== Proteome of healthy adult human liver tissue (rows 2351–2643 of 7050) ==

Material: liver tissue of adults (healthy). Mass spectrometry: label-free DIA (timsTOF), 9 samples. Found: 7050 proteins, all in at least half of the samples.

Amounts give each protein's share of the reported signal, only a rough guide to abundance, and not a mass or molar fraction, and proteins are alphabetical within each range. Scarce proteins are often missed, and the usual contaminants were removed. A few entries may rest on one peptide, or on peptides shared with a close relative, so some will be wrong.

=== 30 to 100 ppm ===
AARSD1 – Alanyl-tRNA editing protein Aarsd1 [Q9BTE6]
ABCC2 – ATP-binding cassette sub-family C member 2 [Q92887]
ABLIM1 – Actin-binding LIM protein 1 [O14639]
ACAD10 – Acyl-CoA dehydrogenase family member 10 [Q6JQN1]
ACOT12 – Acetyl-coenzyme A thioesterase [Q8WYK0]
ACOT9 – Acyl-coenzyme A thioesterase 9, mitochondrial [Q9Y305]
ACSS1 – Acetyl-coenzyme A synthetase 2-like, mitochondrial [Q9NUB1]
ACYP2 – Acylphosphatase-2 [P14621]
ADGRF5 – Adhesion G protein-coupled receptor F5 [Q8IZF2]
ADSS2 – Adenylosuccinate synthetase isozyme 2 [P30520]
AGK – Acylglycerol kinase, mitochondrial [Q53H12]
AGPAT3 – 1-acyl-sn-glycerol-3-phosphate acyltransferase gamma [Q9NRZ7]
AHSA1 – Activator of 90 kDa heat shock protein ATPase homolog 1 [O95433]
ALDH18A1 – Delta-1-pyrroline-5-carboxylate synthase [P54886]
ANK2 – Ankyrin 2 [A0A5F9ZGS5]
ANP32E – Acidic leucine-rich nuclear phosphoprotein 32 family member E [Q9BTT0]
ANXA13 – Annexin A13 [P27216]
AP1S1 – AP-1 complex subunit sigma-1A [P61966]
AP2S1 – AP-2 complex subunit sigma [P53680]
APOM – Apolipoprotein M [O95445]
ARFIP1 – Arfaptin-1 [P53367]
ARHGEF10L – Rho guanine nucleotide exchange factor 10-like protein [Q9HCE6]
ARHGEF7 – Rho guanine nucleotide exchange factor 7 [Q14155]
ATG7 – Ubiquitin-like modifier-activating enzyme ATG7 [O95352]
ATP1B3 – Sodium/potassium-transporting ATPase subunit beta-3 [P54709]
ATP6V0C – V-type proton ATPase 16 kDa proteolipid subunit c [P27449]
ATP6V1G1 – V-type proton ATPase subunit G 1 [O75348]
ATXN10 – Ataxin-10 [Q9UBB4]
BACC1 – BPTF-associated chromatin complex component 1 [Q8IXM2]
BCL2L1 – Bcl-2-like protein 1 [Q07817]
BET1 – BET1 homolog [O15155]
BST2 – Bone marrow stromal antigen 2 [Q10589]
BTD – Biotinidase [P43251]
BZW2 – eIF5-mimic protein 1 [Q9Y6E2]
C11orf68 – UPF0696 protein C11orf68 [Q9H3H3]
C1QC – Complement C1q subcomponent subunit C [P02747]
C4B – Complement C4-B [P0C0L5]
CAMK2G – Calcium/calmodulin-dependent protein kinase type II subunit gamma [Q13555]
CAV1 – Caveolin-1 [Q03135]
CBR4 – 3-oxoacyl-[acyl-carrier-protein] reductase [Q8N4T8]
CBX3 – Chromobox protein homolog 3 [Q13185]
CCAR2 – Cell cycle and apoptosis regulator protein 2 [Q8N163]
CCDC93 – Coiled-coil domain-containing protein 93 [Q567U6]
CDIPT – CDP-diacylglycerol--inositol 3-phosphatidyltransferase [O14735]
CHMP1A – Charged multivesicular body protein 1a [Q9HD42]
CHP1 – Calcineurin B homologous protein 1 [Q99653]
CIAO1 – Probable cytosolic iron-sulfur protein assembly protein CIAO1 [O76071]
CKB – Creatine kinase B-type [P12277]
CLPTM1 – Putative lipid scramblase CLPTM1 [O96005]
CNN1 – Calponin-1 [P51911]
COQ5 – 2-methoxy-6-polyprenyl-1,4-benzoquinol methylase, mitochondrial [Q5HYK3]
COQ6 – Ubiquinone biosynthesis monooxygenase COQ6, mitochondrial [Q9Y2Z9]
COQ7 – NADPH-dependent 3-demethoxyubiquinone 3-hydroxylase, mitochondrial [Q99807]
CPSF7 – Cleavage and polyadenylation specificity factor subunit 7 [Q8N684]
CREB1 – Cyclic AMP-responsive element-binding protein 1 [P16220]
CREG1 – Protein CREG1 [O75629]
CRYAB – Alpha-crystallin B chain [P02511]
CSTF2 – Cleavage stimulation factor subunit 2 [P33240]
CTPS2 – CTP synthase 2 [Q9NRF8]
CTSC – Dipeptidyl peptidase 1 [P53634]
CTSG – Cathepsin G [P08311]
CTSL – Procathepsin L [P07711]
CTSS – Cathepsin S [P25774]
CUL5 – Cullin-5 [Q93034]
CYP2C18 – Cytochrome P450 2C18 [P33260]
CYSTM1 – Cysteine-rich and transmembrane domain-containing protein 1 [Q9H1C7]
D2HGDH – D-2-hydroxyglutarate dehydrogenase, mitochondrial [Q8N465]
DKC1 – H/ACA ribonucleoprotein complex subunit DKC1 [O60832]
DMAC1 – Distal membrane-arm assembly complex protein 1 [Q96GE9]
DNM1L – Dynamin-1-like protein [O00429]
DRG2 – Developmentally-regulated GTP-binding protein 2 [P55039]
DTX3L – E3 ubiquitin-protein ligase DTX3L [Q8TDB6]
DYNC1I2 – Cytoplasmic dynein 1 intermediate chain 2 [Q13409]
DYSF – Dysferlin [O75923]
ECPAS – Proteasome adapter and scaffold protein ECM29 [Q5VYK3]
EDC4 – Enhancer of mRNA-decapping protein 4 [Q6P2E9]
EGFR – Epidermal growth factor receptor [P00533]
EHD4 – EH domain-containing protein 4 [Q9H223]
EIF3H – Eukaryotic translation initiation factor 3 subunit H [O15372]
ELMO1 – Engulfment and cell motility protein 1 [Q92556]
EMC7 – Endoplasmic reticulum membrane protein complex subunit 7 [Q9NPA0]
ENPP7 – Ectonucleotide pyrophosphatase/phosphodiesterase family member 7 [Q6UWV6]
ERC1 – ELKS/Rab6-interacting/CAST family member 1 [Q8IUD2]
EXOC3L4 – Exocyst complex component 3-like protein 4 [Q17RC7]
F9 – Coagulation factor IX [P00740]
FAM114A2 – Protein FAM114A2 [Q9NRY5]
FAM120A – Constitutive coactivator of PPAR-gamma-like protein 1 [Q9NZB2]
FAM32A – Protein FAM32A [Q9Y421]
FAM98B – Protein FAM98B [Q52LJ0]
FARSA – Phenylalanine--tRNA ligase alpha subunit [Q9Y285]
FCER1G – High affinity immunoglobulin epsilon receptor subunit gamma [P30273]
FCN1 – Ficolin-1 [O00602]
FDXR – NADPH:adrenodoxin oxidoreductase, mitochondrial [P22570]
FETUB – Fetuin-B [Q9UGM5]
FLOT1 – Flotillin-1 [O75955]
FUCA2 – Plasma alpha-L-fucosidase [Q9BTY2]
G3BP2 – Ras GTPase-activating protein-binding protein 2 [Q9UN86]
GAN – Gigaxonin [Q9H2C0]
GAR1 – H/ACA ribonucleoprotein complex subunit 1 [Q9NY12]
GCA – Grancalcin [P28676]
GCK – Hexokinase-4 [P35557]
GFM2 – Ribosome-releasing factor 2, mitochondrial [Q969S9]
GNA12 – Guanine nucleotide-binding protein subunit alpha-12 [Q03113]
GNA13 – Guanine nucleotide-binding protein subunit alpha-13 [Q14344]
GNAI3 – Guanine nucleotide-binding protein G(i) subunit alpha-3 [P08754]
GNB3 – Guanine nucleotide-binding protein G(I)/G(S)/G(T) subunit beta-3 [P16520]
GNG7 – Guanine nucleotide-binding protein G(I)/G(S)/G(O) subunit gamma-7 [O60262]
GOLGA2 – Golgin subfamily A member 2 [Q08379]
GOSR1 – Golgi SNAP receptor complex member 1 [O95249]
GSTM3 – Glutathione S-transferase Mu 3 [P21266]
GTF2I – General transcription factor II-I [P78347]
H0YAC1 – Plasma kallikrein
HAO2 – 2-Hydroxyacid oxidase 2 [Q9NYQ3]
HLA-DPA1 – HLA class II histocompatibility antigen, DP alpha 1 chain [P20036]
HMGN1 – Non-histone chromosomal protein HMG-14 [P05114]
HSBP1 – Heat shock factor-binding protein 1 [O75506]
IER3IP1 – Immediate early response 3-interacting protein 1 [Q9Y5U9]
IGHV3-49 – Immunoglobulin heavy variable 3-49 [A0A0A0MS15]
IGKV1-16 – Immunoglobulin kappa variable 1-16 [P04430]
IGKV2D-24/IGKV2-24 – Probable non-functional immunoglobulin kappa variable 2D-24 [A0A075B6R9]
IGKV3-7 – Probable non-functional immunoglobulin kappa variable 3-7 [A0A075B6H7]
IGKV4-1 – Immunoglobulin kappa variable 4-1 [P06312]
IGLV3-25 – Immunoglobulin lambda variable 3-25 [P01717]
IRF2BP1 – Interferon regulatory factor 2-binding protein 1 [Q8IU81]
ISCA2 – Iron-sulfur cluster assembly 2 homolog, mitochondrial [Q86U28]
IST1 – IST1 homolog [P53990]
ISYNA1 – Inositol-3-phosphate synthase 1 [Q9NPH2]
ITSN1 – Intersectin-1 [Q15811]
IYD – Iodotyrosine deiodinase 1 [Q6PHW0]
JCHAIN – Immunoglobulin J chain [P01591]
KIAA1217 – Sickle tail protein homolog [Q5T5P2]
KPNA6 – Importin subunit alpha-7 [O60684]
KRT7 – Keratin, type II cytoskeletal 7 [P08729]
LANCL2 – LanC-like protein 2 [Q9NS86]
LGALS3 – Galectin-3 [P17931]
LMCD1 – LIM and cysteine-rich domains protein 1 [Q9NZU5]
LRRC25 – Leucine-rich repeat-containing protein 25 [Q8N386]
LRRC40 – Leucine-rich repeat-containing protein 40 [Q9H9A6]
LSM6 – U6 snRNA-associated Sm-like protein LSm6 [P62312]
LYPLA2 – Acyl-protein thioesterase 2 [O95372]
MAP2K1 – Dual specificity mitogen-activated protein kinase kinase 1 [Q02750]
MAPDA – N6-Methyl-AMP deaminase [Q6DHV7]
MAPK14 – Mitogen-activated protein kinase 14 [Q16539]
MAPRE3 – Microtubule-associated protein RP/EB family member 3 [Q9UPY8]
MASP2 – Mannan-binding lectin serine protease 2 [O00187]
MRPL38 – Large ribosomal subunit protein mL38 [Q96DV4]
MRPL49 – Large ribosomal subunit protein mL49 [Q13405]
MRPL9 – Large ribosomal subunit protein bL9m [Q9BYD2]
MRPS31 – Small ribosomal subunit protein mS31 [Q92665]
MT-ND3 – NADH-ubiquinone oxidoreductase chain 3 [P03897]
MTX1 – Metaxin-1 [Q13505]
MYCBP – c-Myc-binding protein [Q99417]
MYO1E – Unconventional myosin-Ie [Q12965]
MYO6 – Unconventional myosin-VI [Q9UM54]
NAT8 – N-acetyltransferase 8 [Q9UHE5]
NAXD – ATP-dependent (S)-NAD(P)H-hydrate dehydratase [Q8IW45]
NBAS – NBAS subunit of NRZ tethering complex [A2RRP1]
NCK1 – SH2/SH3 adapter protein NCK1 [P16333]
NCSTN – Nicastrin [Q92542]
NIN – Ninein [E9PN67]
NLRX1 – NLR family member X1 [Q86UT6]
NME3 – Nucleoside diphosphate kinase 3 [Q13232]
NPTN – Neuroplastin [Q9Y639]
NUBP2 – Cytosolic Fe-S cluster assembly factor NUBP2 [Q9Y5Y2]
NUBPL – Iron-sulfur cluster transfer protein NUBPL [Q8TB37]
NUP155 – Nuclear pore complex protein Nup155 [O75694]
OGFR – Opioid growth factor receptor [Q9NZT2]
OSGEP – tRNA N6-adenosine threonylcarbamoyltransferase [Q9NPF4]
P4HA1 – Prolyl 4-hydroxylase subunit alpha-1 [P13674]
PALS1 – Protein PALS1 [Q8N3R9]
PAPSS1 – Bifunctional 3'-phosphoadenosine 5'-phosphosulfate synthase 1 [O43252]
PCYT1A – Choline-phosphate cytidylyltransferase A [P49585]
PDXP – Chronophin [Q96GD0]
PEX11B – Peroxisomal membrane protein 11B [O96011]
PEX11G – Peroxisomal membrane protein 11C [Q96HA9]
PFDN2 – Prefoldin subunit 2 [Q9UHV9]
PFN3 – Profilin-3 [P60673]
PGGT1B – Geranylgeranyl transferase type-1 subunit beta [P53609]
PHPT1 – 14 kDa phosphohistidine phosphatase [Q9NRX4]
PIN1 – Peptidyl-prolyl cis-trans isomerase NIMA-interacting 1 [Q13526]
PLA2G12B – Group XIIB secretory phospholipase A2-like protein [Q9BX93]
PLBD1 – Phospholipase B-like 1 [Q6P4A8]
PLEKHA4 – Pleckstrin homology domain-containing family A member 4 [Q9H4M7]
PLGRKT – Plasminogen receptor (KT) [Q9HBL7]
PLOD3 – Multifunctional procollagen lysine hydroxylase and glycosyltransferase LH3 [O60568]
PLPP3 – Phospholipid phosphatase 3 [O14495]
PNPLA6 – Patatin-like phospholipase domain-containing protein 6 [Q8IY17]
PPME1 – Protein phosphatase methylesterase 1 [Q9Y570]
PPOX – Protoporphyrinogen oxidase [P50336]
PPP1CC – Serine/threonine-protein phosphatase PP1-gamma catalytic subunit [P36873]
PPP1R2 – Protein phosphatase inhibitor 2 [P41236]
PPP2R1B – Serine/threonine-protein phosphatase 2A 65 kDa regulatory subunit A beta isoform [P30154]
PPP2R2A – Serine/threonine-protein phosphatase 2A 55 kDa regulatory subunit B alpha isoform [P63151]
PREB – Guanine nucleotide-exchange factor SEC12 [Q9HCU5]
PRPS2 – Ribose-phosphate pyrophosphokinase 2 [P11908]
PSPC1 – Paraspeckle component 1 [Q8WXF1]
PTER – N-acetyltaurine hydrolase [Q96BW5]
PTGR3 – Prostaglandin reductase 3 [Q8N4Q0]
PUDP – Pseudouridine-5'-phosphatase [Q08623]
PYCR1 – Pyrroline-5-carboxylate reductase 1, mitochondrial [P32322]
PYGM – Glycogen phosphorylase, muscle form [P11217]
QNG1 – Queuosine 5'-phosphate N-glycosylase/hydrolase [Q5T6V5]
RAB13 – Ras-related protein Rab-13 [P51153]
RAD50 – DNA repair protein RAD50 [Q92878]
RALA – Ras-related protein Ral-A [P11233]
RANGAP1 – Ran GTPase-activating protein 1 [P46060]
RAP1GDS1 – Rap1 GTPase-GDP dissociation stimulator 1 [P52306]
RAP2A – Ras-related protein Rap-2a [P10114]
RASAL3 – RAS protein activator like-3 [Q86YV0]
RASGRP1 – RAS guanyl-releasing protein 1 [H0YKM0]
RBCK1 – RanBP-type and C3HC4-type zinc finger-containing protein 1 [Q9BYM8]
RETN – Resistin [Q9HD89]
REXO2 – Oligoribonuclease, mitochondrial [Q9Y3B8]
RHEB – Ras homolog, mTORC1 binding [C9J931]
RHOC – Rho-related GTP-binding protein RhoC [P08134]
RHOT2 – Mitochondrial Rho GTPase 2 [Q8IXI1]
RNPS1 – RNA-binding protein with serine-rich domain 1 [Q15287]
RPA2 – Replication protein A 32 kDa subunit [P15927]
RPL36AL – Ribosomal protein eL42-like [Q969Q0]
S100A12 – Protein S100-A12 [P80511]
SAFB – Scaffold attachment factor B1 [Q15424]
SCPEP1 – Retinoid-inducible serine carboxypeptidase [Q9HB40]
SCRN1 – Secernin-1 [Q12765]
SEC14L4 – SEC14-like protein 4 [Q9UDX3]
SEC16A – Protein transport protein Sec16A [O15027]
SEC24A – Protein transport protein Sec24A [O95486]
SEL1L – Protein sel-1 homolog 1 [Q9UBV2]
SERPINH1 – Serpin H1 [P50454]
SF3B3 – Splicing factor 3B subunit 3 [Q15393]
SFXN5 – Sideroflexin-5 [Q8TD22]
SGPL1 – Sphingosine-1-phosphate lyase 1 [O95470]
SGTA – Small glutamine-rich tetratricopeptide repeat-containing protein alpha [O43765]
SH3BGRL2 – SH3 domain-binding glutamic acid-rich-like protein 2 [Q9UJC5]
SH3GLB2 – Endophilin-B2 [Q9NR46]
SIAE – Sialate O-acetylesterase [Q9HAT2]
SIRT3 – NAD-dependent protein deacetylase sirtuin-3, mitochondrial [Q9NTG7]
SLC22A7 – Solute carrier family 22 member 7 [Q9Y694]
SLC31A1 – High affinity copper uptake protein 1 [O15431]
SLC35A4 – SLC35A4 upstream open reading frame protein [L0R6Q1]
SLC4A2 – Anion exchange protein 2 [P04920]
SLFN5 – Schlafen family member 5 [Q08AF3]
SLK – STE20-like serine/threonine-protein kinase [Q9H2G2]
SMIM15 – Small integral membrane protein 15 [Q7Z3B0]
SMS – Spermine synthase [H7C2R7]
SMU1 – WD40 repeat-containing protein SMU1 [Q2TAY7]
SNRNP70 – U1 small nuclear ribonucleoprotein 70 kDa [P08621]
SNRPA1 – U2 small nuclear ribonucleoprotein A' [P09661]
SRP19 – Signal recognition particle 19 kDa protein [P09132]
SRP72 – Signal recognition particle subunit SRP72 [O76094]
STAB2 – Stabilin-2 [Q8WWQ8]
SUGCT – Succinyl-CoA:glutarate CoA-transferase [Q9HAC7]
SULT6B1 – Sulfotransferase [A0A0C4DG03]
SURF1 – Surfeit locus protein 1 [Q15526]
TAT – Tyrosine aminotransferase [P17735]
TBC1D24 – TBC1 domain family member 24 [Q9ULP9]
TBCEL – Tubulin-specific chaperone cofactor E-like protein [Q5QJ74]
TBXAS1 – Thromboxane-A synthase [P24557]
TFRC – Transferrin receptor protein 1 [P02786]
TGFB1I1 – Transforming growth factor beta-1-induced transcript 1 protein [O43294]
THAP4 – Peroxynitrite isomerase THAP4 [Q8WY91]
TIMM50 – Mitochondrial import inner membrane translocase subunit TIM50 [Q3ZCQ8]
TK2 – Thymidine kinase 2, mitochondrial [O00142]
TMEM120A – Transmembrane protein 120A [Q9BXJ8]
TMEM123 – Porimin [Q8N131]
TMEM192 – Transmembrane protein 192 [Q8IY95]
TMEM230 – Transmembrane protein 230 [Q96A57]
TMT1B – Thiol S-methyltransferase TMT1B [Q6UX53]
TMX2 – Thioredoxin-related transmembrane protein 2 [Q9Y320]
TNS2 – Tensin-2 [Q63HR2]
TOR1AIP2 – Torsin-1A-interacting protein 2 [Q8NFQ8]
TP53RK – EKC/KEOPS complex subunit TP53RK [Q96S44]
TRIR – Telomerase RNA component interacting RNase [Q9BQ61]
TRMT11 – tRNA (guanine(10)-N(2))-methyltransferase TRMT11 [Q7Z4G4]
TRMT112 – Multifunctional methyltransferase subunit TRM112-like protein [Q9UI30]
TTPAL – Alpha-tocopherol transfer protein-like [Q9BTX7]
UAP1 – UDP-N-acetylhexosamine pyrophosphorylase [Q16222]
UBE2H – Ubiquitin-conjugating enzyme E2 H [P62256]
UBR4 – E3 ubiquitin-protein ligase UBR4 [Q5T4S7]
UBXN4 – UBX domain-containing protein 4 [Q92575]
UGT2A3 – UDP-glucuronosyltransferase 2A3 [Q6UWM9]
UMPS – Uridine 5'-monophosphate synthase [P11172]
USP47 – Ubiquitin carboxyl-terminal hydrolase 47 [Q96K76]
UTRN – Utrophin [P46939]
VAMP7 – Vesicle-associated membrane protein 7 [P51809]
VIL1 – Villin-1 [P09327]
VKORC1 – Vitamin K epoxide reductase complex subunit 1 [Q9BQB6]
VMA21 – Vacuolar ATPase assembly integral membrane protein VMA21 [Q3ZAQ7]
VNN1 – Pantetheinase [O95497]
VPS13D – Intermembrane lipid transfer protein VPS13D [Q5THJ4]
VPS52 – Vacuolar protein sorting-associated protein 52 homolog [Q8N1B4]
XPNPEP3 – Xaa-Pro aminopeptidase 3 [Q9NQH7]
XPO1 – Exportin-1 [O14980]
YLPM1 – YLP motif-containing protein 1 [P49750]